== SCD5 – Stearoyl-CoA desaturase 5, Homo sapiens (entries 1 to 159 of 319) ==

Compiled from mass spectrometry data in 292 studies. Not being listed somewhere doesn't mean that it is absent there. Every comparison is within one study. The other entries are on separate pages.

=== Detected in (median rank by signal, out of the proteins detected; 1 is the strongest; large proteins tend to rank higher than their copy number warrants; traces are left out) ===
• RCC4 cells [#490 of 6300 (1 study)]
• LGG275 astrocytoma cells [#550 of 5300 (1 study)]
• differentiated neural progenitor cells [#590 of 5900 (1 study)]
• A549-ACE2 cells [#700 of 5700 (1 study)]
• cortical plate [#590 of 2600 (1 study)]
• BLM cells [#1100 of 7700 (1 study)]
• Purkinje cells [#840 of 3400 (1 study)]
• double-positive cells [#1200 of 5800 (1 study)]
• neurons [#1300 of 5800 (1 study)]
• substantia nigra [#1300 of 5000 (2 studies, 1000 to 1500)]
• glioma stem cells [#1600 of 7000 (3 studies, 1400 to 1800)]
• PEO1 cells [#1500 of 6300 (1 study)]
• patient-derived glioblastoma cells [#1300 of 4100 (1 study)]
• brain [#1400 of 4900 (4 studies, 1400 to 1700)]
• iPSC-derived neurons [#1800 of 6900 (3 studies, 450 to 3500)]
• olfactory bulb [#1300 of 3300 (1 study)]
• brainstem [#1500 of 4000 (1 study)]
• neural stem cells [#2200 of 8400 (2 studies, 1500 to 3000)]
• glioblastoma stem cells [#1300 of 2900 (2 studies, 770 to 1900)]
• adrenal gland [#2000 of 6300 (3 studies, 1100 to 3000)]
• iPSC-derived astrocytes [#2200 of 6800 (4 studies, 1600 to 3500)]
• OVCAR-3 cells [#2500 of 8700 (2 studies, 350 to 4700)]
• T-REx-293 cells [#2600 of 8900 (1 study)]
• pancreatic islets [#2100 of 5800 (2 studies, 1400 to 2800)]
• LX-2 cells [#2400 of 7300 (2 studies, 1600 to 3200)]
• differentiated neurons [#1600 of 3200 (1 study)]
• skin tumor [#2300 of 6500 (1 study)]
• brain organoids (Homo sapiens with Oropouche virus) [#2100 of 5200 (1 study)]
• cortical organoids [#2000 of 4900 (3 studies, 1900 to 2400)]
• HFF-1 cells (Homo sapiens with Monkeypox virus) [#1600 of 3000 (1 study)]
• induced hepatocytes [#2300 of 5900 (1 study)]
• high-grade glioma [#2000 of 4600 (1 study)]
• entorhinal cortex [#2100 of 4800 (1 study)]
• Ishikawa cells [#2200 of 5400 (2 studies, 1500 to 2900)]
• perirhinal cortex [#2100 of 4900 (1 study)]
• white matter [#1600 of 2600 (1 study)]
• lung microvascular endothelial cells [#2100 of 4600 (1 study)]
• CA1 region of hippocampus [#2300 of 5300 (1 study)]
• keratinocytes [#2100 of 4400 (2 studies, 1800 to 2400)]
• glioblastoma primary cells [#1800 of 3200 (1 study)]
• granulosa cells [#2000 of 4000 (4 studies, 620 to 2900)]
• ERα-CALUX cells [#2200 of 4700 (1 study)]
• LPS141 cells [#2900 of 8200 (1 study)]
• bronchial epithelial cells (Homo sapiens with Severe acute respiratory syndrome coronavirus 2) [#2400 of 5400 (1 study)]
• cortical neurons [#1500 of 2200 (1 study)]
• cerebellum [#2000 of 3800 (3 studies, 1300 to 2500)]
• iPSC-derived dopaminergic neurons [#3100 of 8800 (1 study)]
• bronchial epithelial cells (Homo sapiens with Severe acute respiratory syndrome-related coronavirus) [#2500 of 5400 (1 study)]
• NCI-H292 cells [#2600 of 6000 (1 study)]
• KYSE-270 cells [#3100 of 8300 (1 study)]
• cerebral organoids [#2900 of 7200 (4 studies, 960 to 4100)]
• AC16 cells [#2800 of 6500 (2 studies, 2300 to 3300)]
• colon organoids [#3000 of 7500 (1 study)]
• glioblastoma cells [#2900 of 6800 (4 studies, 1400 to 4900)]
• exocrine pancreas [#2700 of 5800 (2 studies, 2500 to 2800)]
• craniopharyngioma [#2100 of 3600 (1 study)]
• parietal cortex [#2200 of 3700 (1 study)]
• jejunal enteroids [#2900 of 6700 (1 study)]
• SK-MEL-147 cells [#3200 of 8000 (1 study)]
• neuroepithelial stem cells [#2100 of 3200 (1 study)]
• temporal cortex [#2500 of 4800 (2 studies, 2100 to 2900)]
• pluripotent stem cell-derived neurons [#2300 of 4100 (1 study)]
• astrocytes [#2500 of 4800 (2 studies, 1500 to 3600)]
• frontal cortex [#2300 of 3900 (2 studies)]
• A549 cells (Homo sapiens with Influenza A virus) [#3400 of 8600 (1 study)]
• OV231 cells [#3200 of 7200 (1 study)]
• kidney organoids [#2400 of 4200 (1 study)]
• iPSC-derived midbrain dopaminergic neurons [#3100 of 6800 (2 studies, 2800 to 3500)]
• enteroids [#3000 of 6300 (1 study)]
• iPSC-derived cortical neurons [#2800 of 5500 (2 studies, 2600 to 3000)]
• PC-3 cells [#2800 of 5200 (2 studies, 1400 to 4200)]
• HMEC-1 cells [#2200 of 3300 (1 study)]
• prostate cancer organoids [#3300 of 7100 (1 study)]
• MDA-MB-468 cells [#2200 of 3200 (1 study)]
• cardiac endothelial cells [#3600 of 8400 (1 study)]
• DLD-1 cells [#3800 of 9300 (2 studies, 2800 to 4700)]
• endothelial colony forming cells [#3600 of 8300 (1 study)]
• hippocampal graft (Homo sapiens with Mus musculus) [#3500 of 7600 (1 study)]
• cerebral cortex [#3100 of 6100 (2 studies, 2400 to 3700)]
• Jurkat cells [#3400 of 7500 (7 studies, 2200 to 5800)]
• iPSC-derived astrocytes (Homo sapiens with JC polyomavirus) [#3500 of 7600 (1 study)]
• hippocampus [#2800 of 5000 (2 studies, 2400 to 3300)]
• hepatic progenitor cells [#2300 of 3400 (1 study)]
• HFF-1 cells [#3400 of 7200 (2 studies, 3300 to 3500)]
• Flp-In T-REx 293 cells [#3700 of 8300 (1 study)]
• HFF-1 cells (Homo sapiens with Human betaherpesvirus 5) [#2900 of 5100 (1 study)]
• valve interstitial cells [#3500 of 7600 (1 study)]
• COR-L24 cells [#3800 of 8500 (1 study)]
• coronary artery endothelial cells [#2900 of 4800 (1 study)]
• A431 cells [#3700 of 7900 (1 study)]
• liver sinusoidal endothelial cells [#3400 of 6800 (1 study)]
• bronchial epithelial cells [#3100 of 5500 (1 study)]
• neural progenitor cells [#3600 of 7300 (3 studies, 2000 to 3800)]
• hepatic stellate cells [#3400 of 6400 (1 study)]
• pancreatic duct-like organoids [#2600 of 3900 (1 study)]
• BT40 cells [#2900 of 4600 (1 study)]
• HT-1080 cells [#3900 of 8200 (3 studies, 2600 to 5400)]
• SaOS-2 cells [#3600 of 7000 (1 study)]
• colorectal cancer organoids [#3400 of 6400 (1 study)]
• brain microvascular endothelial cells [#3200 of 5300 (3 studies, 2700 to 4400)]
• ovarian tumor [#3700 of 7300 (3 studies, 3400 to 4900)]
• aortic endothelial cells [#4100 of 8600 (1 study)]
• skin fibroblasts [#3800 of 7300 (2 studies, 3500 to 4100)]
• iPSC-derived neuronal cells [#3900 of 7600 (1 study)]
• HEK293 cells [#3700 of 6900 (20 studies, middle half 2600 to 4400)]
• Huh7 cells [#3800 of 7200 (1 study)]
• kidney [#3000 of 4500 (1 study)]
• SK-N-BE(2) cells [#3500 of 6000 (1 study)]
• dermal lymphatic endothelial cells [#3100 of 4600 (1 study)]
• prefrontal cortex [#4200 of 8500 (1 study)]
• N/TERT-1 keratinocytes [#3800 of 6900 (1 study)]
• MDA-MB-231 cells [#3800 of 6700 (4 studies, 900 to 4300)]
• iPSC-derived neural cells [#4300 of 8300 (1 study)]
• HCT116 cells [#4000 of 7200 (7 studies, 1800 to 5300)]
• blood outgrowth endothelial cells [#4400 of 8300 (1 study)]
• A673 cells [#3800 of 6300 (1 study)]
• NIH:OVCAR-3 cells [#3400 of 4900 (1 study)]
• telencephalic organoids [#3700 of 5900 (1 study)]
• SH-SY5Y cells [#4200 of 7500 (5 studies, 2800 to 5000)]
• dermal microvascular endothelial cells [#3900 of 6500 (1 study)]
• iPSC-derived cardiomyocytes [#5100 of 11000 (1 study)]
• lung endothelial cells [#4500 of 8500 (1 study)]
• T-ALL cells [#4300 of 7500 (1 study)]
• astrocytes (Homo sapiens with Severe acute respiratory syndrome coronavirus 2) [#3700 of 5600 (1 study)]
• GP2d cells [#4100 of 6700 (1 study)]
• exocrine pancreas parenchyma [#3800 of 5900 (1 study)]
• kidney endothelial cells [#4600 of 8500 (1 study)]
• KM12 cells [#3700 of 5500 (2 studies, 3000 to 4400)]
• HEK293T cells [#4500 of 7800 (5 studies, 3500 to 5700)]
• Calu-3 cells (Homo sapiens with Severe acute respiratory syndrome coronavirus 2) [#4400 of 7500 (2 studies, 4300 to 4400)]
• RKO cells [#3700 of 5200 (3 studies, 1600 to 4400)]
• placenta barrier model [#4300 of 7200 (1 study)]
• liver endothelial cells [#4700 of 8400 (1 study)]
• astrocytes (Homo sapiens with Human immunodeficiency virus 1 with Severe acute respiratory syndrome coronavirus 2) [#3800 of 5600 (1 study)]
• MRC-5 cells (Homo sapiens with Simian adenovirus Y25 with Severe acute respiratory syndrome coronavirus 2) [#3900 of 5900 (1 study)]
• MIA PaCa-2 cells [#4800 of 8600 (1 study)]
• NB1 cells [#4700 of 8300 (2 studies, 4300 to 5100)]
• BT-549 cells [#4300 of 7000 (1 study)]
• DAOY cells [#4300 of 7000 (1 study)]
• HUVEC [#4800 of 8500 (3 studies, 3400 to 4800)]
• prostate cancer cells [#4800 of 8400 (2 studies, 4300 to 5200)]
• lentoid bodies [#4900 of 8700 (1 study)]
• MRC-5 cells [#4000 of 5900 (1 study)]
• organotypic epidermis [#4300 of 6700 (1 study)]
• iPSC-derived midbrain progenitor cells [#4300 of 6700 (1 study)]
• D283 Med cells [#5100 of 9600 (1 study)]
• NCI-H2030 cells [#4700 of 7900 (1 study)]
• MOLT-4 cells [#4200 of 6100 (1 study)]
• pancreas [#4200 of 6200 (1 study)]
• NCI-H660 cells [#5200 of 9500 (1 study)]
• medulloblastoma [#4700 of 7700 (2 studies, 3800 to 5600)]
• MCF-7 cells [#4700 of 7400 (5 studies, 4000 to 5300)]
• U2OS cells [#4800 of 7700 (6 studies, 2000 to 6400)]
• brain endothelial cells [#5100 of 8500 (1 study)]
• HFFF2 cells (Homo sapiens with Human betaherpesvirus 5) [#4500 of 6800 (1 study)]
• BJ-5ta cells [#4400 of 6400 (1 study)]
• cultured cancer cells [#5100 of 8300 (1 study)]
• EBC-1 cells [#4700 of 7100 (1 study)]
• BT-20 cells [#5100 of 8100 (1 study)]